KDEL endoplasmic reticulum protein retention receptor 2 (KDELR2) in Sus scrofa

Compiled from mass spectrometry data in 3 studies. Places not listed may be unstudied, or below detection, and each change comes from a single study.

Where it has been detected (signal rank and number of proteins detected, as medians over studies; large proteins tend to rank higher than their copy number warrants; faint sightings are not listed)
* proximal colon	#940 of 3500 (1 study)
* stomach fundus	#820 of 2400 (1 study)
* cecum	#1200 of 3500 (1 study)
* distal colon	#1400 of 3200 (1 study)
* pituitary gland	#2100 of 6400 (1 study)
* longissimus dorsi muscle	#3400 of 5100 (1 study)